putC, 1-pyrroline-5-carboxylate dehydrogenase 2, Bacillus subtilis

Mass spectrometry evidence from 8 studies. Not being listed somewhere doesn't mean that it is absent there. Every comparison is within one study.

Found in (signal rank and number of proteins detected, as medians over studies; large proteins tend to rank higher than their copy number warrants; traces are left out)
* spores — rank 39 of 1300 (1 study)
* cultured cells — rank 130 of 1700 (4 studies, 100 to 910)
* pellicle biofilm — rank 290 of 2500 (1 study)
* spores and germinating cells — rank 370 of 1500 (1 study)

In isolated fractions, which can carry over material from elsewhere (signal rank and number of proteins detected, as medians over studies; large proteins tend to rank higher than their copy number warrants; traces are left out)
* cultured cells, cytosol — rank 47 of 800 (1 study)

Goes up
* Bacillus subtilis PY79 wild-type cells | 3% ethanol (60 min) vs untreated | 2.5x (n=3)
* Bacillus subtilis 168 cells grown in LB | transition phase vs late exponential phase, wild type | 19x (n=4)
* Bacillus subtilis 168 cells grown in LB | transition phase vs late exponential phase, ymcA deletion | 1.8x (n=4)
* Bacillus subtilis 168 cells grown in LB | transition phase vs late exponential phase, (p)ppGpp0 mutant | 2.8x (n=4)
* pellicle biofilm of Bacillus subtilis NCIB 3610 | 32 h vs 8 h of biofilm growth | 2.5x (n=3)

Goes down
* Bacillus subtilis cultures grown in LB medium at 37 °C | 30 min at 54 °C vs before heat shock, wild type | 2.3x (n=3)
* Bacillus subtilis cultures grown in LB medium at 37 °C | 60 min at 54 °C vs before heat shock, wild type | 2.1x (n=3)
* Bacillus subtilis cultures grown in LB medium at 37 °C | 30 min at 54 °C vs before heat shock, ymcA deletion | 1.9x (n=3)
* Bacillus subtilis cultures grown in LB medium at 37 °C | 60 min at 54 °C vs before heat shock, ymcA deletion | 2.8x (n=3)